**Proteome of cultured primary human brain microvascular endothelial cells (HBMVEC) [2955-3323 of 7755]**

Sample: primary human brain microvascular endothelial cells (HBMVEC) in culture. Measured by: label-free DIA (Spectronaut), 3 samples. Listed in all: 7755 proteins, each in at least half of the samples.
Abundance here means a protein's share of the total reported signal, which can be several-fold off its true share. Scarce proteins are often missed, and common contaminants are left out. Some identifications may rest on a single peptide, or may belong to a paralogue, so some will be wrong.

rank	gene	description	abundance (ppm)
2955	NDUFAF3	NADH dehydrogenase [ubiquinone] 1 alpha subcomplex assembly factor 3	42
2956	PSMG2	Proteasome assembly chaperone 2	42
2957	HERC4	Probable E3 ubiquitin-protein ligase HERC4	42
2958	ACOT13	Acyl-coenzyme A thioesterase 13	42
2959	SRPK2	SRSF protein kinase 2	42
2960	EPG5	Ectopic P granules protein 5 homolog	42
2961	FHL3	Four and a half LIM domains protein 3	42
2962	PNKP	Bifunctional polynucleotide phosphatase/kinase	42
2963	TERF2IP	Telomeric repeat-binding factor 2-interacting protein 1	42
2964	COMMD9	COMM domain-containing protein 9	42
2965	SLC7A5	Large neutral amino acids transporter small subunit 1	42
2966	CC2D1A	Coiled-coil and C2 domain-containing protein 1A	42
2967	YRDC	Threonylcarbamoyl-AMP synthase	42
2968	RPS6KA3	Ribosomal protein S6 kinase alpha-3	42
2969	NOC2L	Nucleolar complex protein 2 homolog	42
2970	PDCD11	Protein RRP5 homolog	42
2971	TAF2	Transcription initiation factor TFIID subunit 2	42
2972	EIF2AK4	eIF-2-alpha kinase GCN2	42
2973	RDH13	Retinol dehydrogenase 13	42
2974	HECTD1	E3 ubiquitin-protein ligase HECTD1	42
2975	COG5	Conserved oligomeric Golgi complex subunit 5	42
2976	CHD9	Chromodomain-helicase-DNA-binding protein 9	42
2977	CSTF1	Cleavage stimulation factor subunit 1	42
2978	TAMM41	Phosphatidate cytidylyltransferase, mitochondrial	42
2979	HPF1	Histone PARylation factor 1	42
2980	FAF1	FAS-associated factor 1	42
2981	FKBP15	FK506-binding protein 15	42
2982	PSME3IP1	PSME3-interacting protein	42
2983	MTREX	Exosome RNA helicase MTR4	42
2984	POLR1G	DNA-directed RNA polymerase I subunit RPA34	42
2985	AFG2A	ATPase family gene 2 protein homolog A	42
2986	KNOP1	Lysine-rich nucleolar protein 1	42
2987	FAHD2A	Oxaloacetate tautomerase FAHD2A, mitochondrial	42
2988	PBXIP1	Pre-B-cell leukemia transcription factor-interacting protein 1	42
2989	CYB5A	Cytochrome b5	42
2990	ALDH16A1	Aldehyde dehydrogenase family 16 member A1	42
2991	DLG1	Disks large homolog 1	42
2992	BAG5	BAG family molecular chaperone regulator 5	42
2993	MAD1L1	Mitotic spindle assembly checkpoint protein MAD1	42
2994	EML4	Echinoderm microtubule-associated protein-like 4	42
2995	PEAK1	Inactive tyrosine-protein kinase PEAK1	42
2996	YIPF4	Protein YIPF4	42
2997	UQCC2	Ubiquinol-cytochrome c reductase complex assembly factor 2	41
2998	NDUFB1	NADH dehydrogenase [ubiquinone] 1 beta subcomplex subunit 1	41
2999	HINT2	Adenosine 5'-monophosphoramidase HINT2	41
3000	RABL6	Rab-like protein 6	41
3001	HSPA14	Heat shock 70 kDa protein 14	41
3002	HYAL2	Hyaluronidase-2	41
3003	DERA	Deoxyribose-phosphate aldolase	41
3004	ROBO4	Roundabout homolog 4	41
3005	DNAJB6	DnaJ homolog subfamily B member 6	41
3006	BAK1	Bcl-2 homologous antagonist/killer	41
3007	COMMD10	COMM domain-containing protein 10	41
3008	ALDH4A1	Delta-1-pyrroline-5-carboxylate dehydrogenase, mitochondrial	41
3009	GOLGA7	Golgin subfamily A member 7	41
3010	APPL1	DCC-interacting protein 13-alpha	41
3011	CREBBP	CREB-binding protein	41
3012	CASKIN2	Caskin-2	41
3013	SAFB	Scaffold attachment factor B1	41
3014	ITGB4	Integrin beta-4	41
3015	POLE3	DNA polymerase epsilon subunit 3	41
3016	SETD7	Histone-lysine N-methyltransferase SETD7	41
3017	CHMP1A	Charged multivesicular body protein 1a	41
3018	OSGEP	tRNA N6-adenosine threonylcarbamoyltransferase	41
3019	UBE2Q1	Ubiquitin-conjugating enzyme E2 Q1	41
3020	PRKAA1	5'-AMP-activated protein kinase catalytic subunit alpha-1	41
3021	WASH6P	WAS protein family homolog 6	41
3022	NCBP3	Nuclear cap-binding protein subunit 3	41
3023	ERLEC1	Endoplasmic reticulum lectin 1	41
3024	NADSYN1	Glutamine-dependent NAD(+) synthetase	41
3025	NTPCR	Cancer-related nucleoside-triphosphatase	41
3026	COG8	Conserved oligomeric Golgi complex subunit 8	41
3027	SYNE2	Nesprin-2	41
3028	GLTP	Glycolipid transfer protein	41
3029	NECAP1	Adaptin ear-binding coat-associated protein 1	41
3030	COMMD6	COMM domain-containing protein 6	41
3031	STX8	Syntaxin-8	41
3032	NEDD4L	E3 ubiquitin-protein ligase NEDD4-like	41
3033	NDUFB6	NADH dehydrogenase [ubiquinone] 1 beta subcomplex subunit 6	41
3034	ZNF281	Zinc finger protein 281	41
3035	MMP24OS	Protein MMP24OS	41
3036	H1-1	Histone H1.1	41
3037	PARG	Poly(ADP-ribose) glycohydrolase	41
3038	SEPTIN6	Septin-6	41
3039	FAM114A2	Protein FAM114A2	41
3040	SLC39A7	Zinc transporter SLC39A7	41
3041	MPRIP	Myosin phosphatase Rho-interacting protein	41
3042	PAXX	Protein PAXX	41
3043	GSTM3	Glutathione S-transferase Mu 3	41
3044	GTF2B	Transcription initiation factor IIB	41
3045	IFIT3	Interferon-induced protein with tetratricopeptide repeats 3	40
3046	GM2A	Ganglioside GM2 activator	40
3047	SNAPIN	SNARE-associated protein Snapin	40
3048	GALK2	N-acetylgalactosamine kinase	40
3049	SARS2	Serine--tRNA ligase, mitochondrial	40
3050	SACM1L	Phosphatidylinositol-3-phosphatase SAC1	40
3051	ELP1	Elongator complex protein 1	40
3052	SLC38A7	Sodium-coupled neutral amino acid transporter 7	40
3053	PDS5B	Sister chromatid cohesion protein PDS5 homolog B	40
3054	UBE2G1	Ubiquitin-conjugating enzyme E2 G1	40
3055	TSPAN14	Tetraspanin-14	40
3056	CNPY3	Protein canopy homolog 3	40
3057	EXOC5	Exocyst complex component 5	40
3058	FAM162A	Protein FAM162A	40
3059	ARL8B	ADP-ribosylation factor-like protein 8B	40
3060	NCAPG	Condensin complex subunit 3	40
3061	REPS1	RalBP1-associated Eps domain-containing protein 1	40
3062	VPS4B	Vacuolar protein sorting-associated protein 4B	40
3063	ARFGEF2	Brefeldin A-inhibited guanine nucleotide-exchange protein 2	40
3064	DOCK3	Dedicator of cytokinesis protein 3	40
3065	ECSCR	Endothelial cell-specific chemotaxis regulator	40
3066	OXCT1	Succinyl-CoA:3-ketoacid coenzyme A transferase 1, mitochondrial	40
3067	EOGT	EGF domain-specific O-linked N-acetylglucosamine transferase	40
3068	MGLL	Monoglyceride lipase	40
3069	ATM	Serine-protein kinase ATM	40
3070	SCAF11	Protein SCAF11	40
3071	MED15	Mediator of RNA polymerase II transcription subunit 15	40
3072	BMS1	Ribosome biogenesis protein BMS1 homolog	40
3073	ABI1	Abl interactor 1	40
3074	PTPRE	Receptor-type tyrosine-protein phosphatase epsilon	40
3075	ELAC2	Zinc phosphodiesterase ELAC protein 2	40
3076	RPRD2	Regulation of nuclear pre-mRNA domain-containing protein 2	40
3077	ACYP1	Acylphosphatase-1	40
3078	SCLY	Selenocysteine lyase	40
3079	RABGAP1	Rab GTPase-activating protein 1	40
3080	FYCO1	FYVE and coiled-coil domain-containing protein 1	40
3081	MDN1	Midasin	40
3082	FOXRED1	FAD-dependent oxidoreductase domain-containing protein 1	40
3083	GTSE1	G2 and S phase-expressed protein 1	40
3084	NELFB	Negative elongation factor B	40
3085	TMEM263	Transmembrane protein 263	40
3086	NUDT1	Oxidized purine nucleoside triphosphate hydrolase	40
3087	QPCTL	Glutaminyl-peptide cyclotransferase-like protein	40
3088	MGAT1	Alpha-1,3-mannosyl-glycoprotein 2-beta-N-acetylglucosaminyltransferase	40
3089	RFC3	Replication factor C subunit 3	40
3090	ARL6IP1	ADP-ribosylation factor-like protein 6-interacting protein 1	40
3091	CMC2	COX assembly mitochondrial protein 2 homolog	40
3092	UTP18	U3 small nucleolar RNA-associated protein 18 homolog	40
3093	TEX264	Testis-expressed protein 264	40
3094	DDX50	ATP-dependent RNA helicase DDX50	40
3095	ARHGEF7	Rho guanine nucleotide exchange factor 7	40
3096	DCPS	m7GpppX diphosphatase	40
3097	VIPAS39	Spermatogenesis-defective protein 39 homolog	40
3098	SMIM20	Small integral membrane protein 20	40
3099	DHX29	ATP-dependent RNA helicase DHX29	40
3100	MAP3K11	Mitogen-activated protein kinase kinase kinase 11	40
3101	RGS10	Regulator of G-protein signaling 10	40
3102	RELCH	RAB11-binding protein RELCH	40
3103	PPIH	Peptidyl-prolyl cis-trans isomerase H	40
3104	SNX27	Sorting nexin-27	39
3105	INTS3	Integrator complex subunit 3	39
3106	ELOVL1	Very long chain fatty acid elongase 1	39
3107	PWP2	Periodic tryptophan protein 2 homolog	39
3108	YME1L1	ATP-dependent zinc metalloprotease YME1L1	39
3109	CCDC9	Coiled-coil domain-containing protein 9	39
3110	AKAP8	A-kinase anchor protein 8	39
3111	MRPS22	Small ribosomal subunit protein mS22	39
3112	TNPO3	Transportin-3	39
3113	HDGFL3	Hepatoma-derived growth factor-related protein 3	39
3114	RAC3	Ras-related C3 botulinum toxin substrate 3	39
3115	GABPA	GA-binding protein alpha chain	39
3116	MBD2	Methyl-CpG-binding domain protein 2	39
3117	GLMP	Glycosylated lysosomal membrane protein	39
3118	PLRG1	Pleiotropic regulator 1	39
3119	SUPV3L1	ATP-dependent RNA helicase SUPV3L1, mitochondrial	39
3120	CYP51A1	Lanosterol 14-alpha demethylase	39
3121	DOHH	Deoxyhypusine hydroxylase	39
3122	PACS1	Phosphofurin acidic cluster sorting protein 1	39
3123	COMMD1	COMM domain-containing protein 1	39
3124	CALCRL	Calcitonin gene-related peptide type 1 receptor	39
3125	RPRD1A	Regulation of nuclear pre-mRNA domain-containing protein 1A	39
3126	ICAM1	Intercellular adhesion molecule 1	39
3127	COBLL1	Cordon-bleu protein-like 1	39
3128	DNAJA3	DnaJ homolog subfamily A member 3, mitochondrial	39
3129	RNASEH2A	Ribonuclease H2 subunit A	39
3130	WDR74	WD repeat-containing protein 74	39
3131	GOPC	Golgi-associated PDZ and coiled-coil motif-containing protein	39
3132	WDR76	WD repeat-containing protein 76	39
3133	NMD3	60S ribosomal export protein NMD3	39
3134	PUM3	Pumilio homolog 3	39
3135	CYP20A1	Cytochrome P450 20A1	39
3136	MFSD1	Lysosomal dipeptide transporter MFSD1	39
3137	CRIPT	Cysteine-rich PDZ-binding protein	39
3138	MORF4L1	Mortality factor 4-like protein 1	39
3139	AGO2	Protein argonaute-2	39
3140	LAMA4	Laminin subunit alpha-4	39
3141	VPS18	Vacuolar protein sorting-associated protein 18 homolog	39
3142	PPCS	Phosphopantothenate--cysteine ligase	39
3143	MRPS18B	Small ribosomal subunit protein mS40	39
3144	GPD1L	Glycerol-3-phosphate dehydrogenase 1-like protein	39
3145	SYNE1	Nesprin-1	39
3146	CAMK1	Calcium/calmodulin-dependent protein kinase type 1	39
3147	ADNP	Activity-dependent neuroprotector homeobox protein	39
3148	FNTB	Protein farnesyltransferase subunit beta	39
3149	CDH2	Cadherin-2	39
3150	IMPDH1	Inosine-5'-monophosphate dehydrogenase 1	39
3151	GEMIN5	Gem-associated protein 5	39
3152	MRPS6	Small ribosomal subunit protein bS6m	39
3153	USP25	Ubiquitin carboxyl-terminal hydrolase 25	39
3154	ZCRB1	Zinc finger CCHC-type and RNA-binding motif-containing protein 1	38
3155	UBE2O	(E3-independent) E2 ubiquitin-conjugating enzyme	38
3156	NEK7	Serine/threonine-protein kinase Nek7	38
3157	STARD3NL	STARD3 N-terminal-like protein	38
3158	PRPSAP2	Phosphoribosyl pyrophosphate synthase-associated protein 2	38
3159	MYEF2	Myelin expression factor 2	38
3160	PALS1	Protein PALS1	38
3161	ARHGEF10	Rho guanine nucleotide exchange factor 10	38
3162	MT2A	Metallothionein-2	38
3163	CLIP2	CAP-Gly domain-containing linker protein 2	38
3164	EML2	Echinoderm microtubule-associated protein-like 2	38
3165	NCAPH	Condensin complex subunit 2	38
3166	TEX10	Testis-expressed protein 10	38
3167	PSEN1	Presenilin-1	38
3168	ANGPT2	Angiopoietin-2	38
3169	OAS3	2'-5'-oligoadenylate synthase 3	38
3170	PPP1R13B	Apoptosis-stimulating of p53 protein 1	38
3171	BABAM2	BRISC and BRCA1-A complex member 2	38
3172	TBC1D4	TBC1 domain family member 4	38
3173	NUFIP2	FMR1-interacting protein NUFIP2	38
3174	SMAP1	Stromal membrane-associated protein 1	38
3175	CCDC12	Coiled-coil domain-containing protein 12	38
3176	RAB30	Ras-related protein Rab-30	38
3177	ATXN2	Ataxin-2	38
3178	WDR33	pre-mRNA 3' end processing protein WDR33	38
3179	COMMD3	COMM domain-containing protein 3	38
3180	LIMK2	LIM domain kinase 2	38
3181	OSBPL8	Oxysterol-binding protein-related protein 8	38
3182	MIA3	Transport and Golgi organization protein 1 homolog	38
3183	RAP2B	Ras-related protein Rap-2b	38
3184	BIRC6	Dual E2 ubiquitin-conjugating enzyme/E3 ubiquitin-protein ligase BIRC6	38
3185	TIE1	Tyrosine-protein kinase receptor Tie-1	38
3186	GLIPR1	Glioma pathogenesis-related protein 1	38
3187	BCR	Breakpoint cluster region protein	38
3188	RPS6KA4	Ribosomal protein S6 kinase alpha-4	38
3189	DDX24	ATP-dependent RNA helicase DDX24	38
3190	GLYR1	Cytokine-like nuclear factor N-PAC	38
3191	RBM26	RNA-binding protein 26	38
3192	YY1	Transcriptional repressor protein YY1	38
3193	PIR	Pirin	38
3194	NLE1	Notchless protein homolog 1	38
3195	KRTCAP2	Dolichyl-diphosphooligosaccharide--protein glycosyltransferase subunit KCP2	38
3196	GIMAP7	GTPase IMAP family member 7	38
3197	LRSAM1	E3 ubiquitin-protein ligase LRSAM1	38
3198	CROCC	Rootletin	38
3199	FMNL3	Formin-like protein 3	38
3200	GOLGA4	Golgin subfamily A member 4	38
3201	FAM171A1	Protein FAM171A1	38
3202	USP48	Ubiquitin carboxyl-terminal hydrolase 48	38
3203	KHDRBS3	KH domain-containing, RNA-binding, signal transduction-associated protein 3	38
3204	PACC1	Proton-activated chloride channel	38
3205	SCPEP1	Retinoid-inducible serine carboxypeptidase	38
3206	CPT2	Carnitine O-palmitoyltransferase 2, mitochondrial	38
3207	EPHB2	Ephrin type-B receptor 2	38
3208	ATP5MJ	ATP synthase F(0) complex subunit j, mitochondrial	38
3209	GMPPA	Mannose-1-phosphate guanylyltransferase regulatory subunit alpha	38
3210	CAAP1	Caspase activity and apoptosis inhibitor 1	38
3211	TCF12	Transcription factor 12	38
3212	ECHDC1	Ethylmalonyl-CoA decarboxylase	37
3213	TSNAX	Translin-associated protein X	37
3214	USP3	Ubiquitin carboxyl-terminal hydrolase 3	37
3215	COG4	Conserved oligomeric Golgi complex subunit 4	37
3216	HEXIM1	Protein HEXIM1	37
3217	DECR2	Peroxisomal 2,4-dienoyl-CoA reductase [(3E)-enoyl-CoA-producing]	37
3218	RMDN1	Regulator of microtubule dynamics protein 1	37
3219	MLH3	DNA mismatch repair protein Mlh3	37
3220	PARP4	Protein mono-ADP-ribosyltransferase PARP4	37
3221	WDR11	WD repeat-containing protein 11	37
3222	SYNJ2	Synaptojanin-2	37
3223	LSG1	Large subunit GTPase 1 homolog	37
3224	RAB4A	Ras-related protein Rab-4A	37
3225	GRIPAP1	GRIP1-associated protein 1	37
3226	CTU2	Cytoplasmic tRNA 2-thiolation protein 2	37
3227	PRPSAP1	Phosphoribosyl pyrophosphate synthase-associated protein 1	37
3228	PTPN12	Tyrosine-protein phosphatase non-receptor type 12	37
3229	SIL1	Nucleotide exchange factor SIL1	37
3230	CFAP20	Cilia- and flagella-associated protein 20	37
3231	IFT27	Intraflagellar transport protein 27 homolog	37
3232	PBRM1	Protein polybromo-1	37
3233	AFAP1	Actin filament-associated protein 1	37
3234	PLAUR	Urokinase plasminogen activator surface receptor	37
3235	GMPR2	GMP reductase 2	37
3236	BACE2	Beta-secretase 2	37
3237	ITM2B	Integral membrane protein 2B	37
3238	PIH1D1	PIH1 domain-containing protein 1	37
3239	CEMIP2	Cell surface hyaluronidase CEMIP2	37
3240	CPNE2	Copine-2	37
3241	FADS3	Fatty acid desaturase 3	37
3242	AVEN	Cell death regulator Aven	37
3243	SLC33A1	Acetyl-coenzyme A transporter 1	37
3244	PPIL3	Peptidyl-prolyl cis-trans isomerase-like 3	37
3245	TNFRSF10B	Tumor necrosis factor receptor superfamily member 10B	37
3246	PPIE	Peptidyl-prolyl cis-trans isomerase E	37
3247	DNAJC1	DnaJ homolog subfamily C member 1	37
3248	GIMAP8	GTPase IMAP family member 8	37
3249	UBE2J1	Ubiquitin-conjugating enzyme E2 J1	37
3250	KIAA2013	Uncharacterized protein KIAA2013	37
3251	REEP3	Receptor expression-enhancing protein 3	37
3252	PTPN14	Tyrosine-protein phosphatase non-receptor type 14	37
3253	CSNK1A1	Casein kinase I isoform alpha	37
3254	NDUFS4	NADH dehydrogenase [ubiquinone] iron-sulfur protein 4, mitochondrial	37
3255	EBP	3-beta-hydroxysteroid-Delta(8),Delta(7)-isomerase	37
3256	GPAA1	GPI-anchor transamidase component GPAA1	37
3257	BCKDHA	2-oxoisovalerate dehydrogenase subunit alpha, mitochondrial	37
3258	SELENOT	Thioredoxin reductase-like selenoprotein T	37
3259	MORF4L2	Mortality factor 4-like protein 2	37
3260	RUSF1	RUS family member 1	37
3261	TNS3	Tensin-3	37
3262	UTP20	Small subunit processome component 20 homolog	37
3263	IFT25	Intraflagellar transport protein 25 homolog	37
3264	PRKCA	Protein kinase C alpha type	37
3265	CCDC88A	Girdin	37
3266	RBPMS	RNA-binding protein with multiple splicing	37
3267	ZNF598	E3 ubiquitin-protein ligase ZNF598	37
3268	SLC44A2	Choline transporter-like protein 2	37
3269	SHROOM2	Protein Shroom2	37
3270	CDC42EP1	Cdc42 effector protein 1	37
3271	SLTM	SAFB-like transcription modulator	36
3272	C9orf78	Splicing factor C9orf78	36
3273	RWDD4	RWD domain-containing protein 4	36
3274	DRAP1	Dr1-associated corepressor	36
3275	KIF2A	Kinesin-like protein KIF2A	36
3276	GMEB2	Glucocorticoid modulatory element-binding protein 2	36
3277	SLC12A2	Solute carrier family 12 member 2	36
3278	GDF15	Growth/differentiation factor 15	36
3279	DHPS	Deoxyhypusine synthase	36
3280	DENND10	DENN domain-containing protein 10	36
3281	DHODH	Dihydroorotate dehydrogenase (quinone), mitochondrial	36
3282	TSPAN15	Tetraspanin-15	36
3283	PPFIA1	Liprin-alpha-1	36
3284	IL1RL1	Interleukin-1 receptor-like 1	36
3285	TM7SF3	Transmembrane 7 superfamily member 3	36
3286	CDK2	Cyclin-dependent kinase 2	36
3287	HIP1	Huntingtin-interacting protein 1	36
3288	WDR3	WD repeat-containing protein 3	36
3289	ANAPC1	Anaphase-promoting complex subunit 1	36
3290	WASHC3	WASH complex subunit 3	36
3291	SCAMP2	Secretory carrier-associated membrane protein 2	36
3292	PHF6	PHD finger protein 6	36
3293	MECR	Enoyl-[acyl-carrier-protein] reductase, mitochondrial	36
3294	BRAT1	Integrator complex assembly factor BRAT1	36
3295	PGM2L1	Glucose 1,6-bisphosphate synthase	36
3296	ABHD4	(Lyso)-N-acylphosphatidylethanolamine lipase	36
3297	AP2S1	AP-2 complex subunit sigma	36
3298	RPS6KB1	Ribosomal protein S6 kinase beta-1	36
3299	TUBGCP2	Gamma-tubulin complex component 2	36
3300	PLSCR3	Phospholipid scramblase 3	36
3301	PKLR	Pyruvate kinase PKLR	36
3302	PARN	Poly(A)-specific ribonuclease PARN	36
3303	PDLIM2	PDZ and LIM domain protein 2	36
3304	NFS1	Cysteine desulfurase	36
3305	KIFAP3	Kinesin-associated protein 3	36
3306	DAP	Death-associated protein 1	36
3307	CARS2	Probable cysteine--tRNA ligase, mitochondrial	36
3308	MRRF	Ribosome-recycling factor, mitochondrial	36
3309	RASA1	Ras GTPase-activating protein 1	36
3310	AGPAT1	1-acyl-sn-glycerol-3-phosphate acyltransferase alpha	36
3311	XRCC4	DNA repair protein XRCC4	36
3312	NIPBL	Nipped-B-like protein	36
3313	NDUFS6	NADH dehydrogenase [ubiquinone] iron-sulfur protein 6, mitochondrial	36
3314	UBR7	Putative E3 ubiquitin-protein ligase UBR7	36
3315	SLC7A1	High affinity cationic amino acid transporter 1	36
3316	CNRIP1	CB1 cannabinoid receptor-interacting protein 1	36
3317	METTL3	N(6)-adenosine-methyltransferase catalytic subunit METTL3	36
3318	MRPS11	Small ribosomal subunit protein uS11m	36
3319	CNOT2	CCR4-NOT transcription complex subunit 2	36
3320	FTO	Alpha-ketoglutarate-dependent dioxygenase FTO	36
3321	DNAJB12	DnaJ homolog subfamily B member 12	36
3322	PDE2A	cGMP-dependent 3',5'-cyclic phosphodiesterase	36
3323	EXOC8	Exocyst complex component 8	36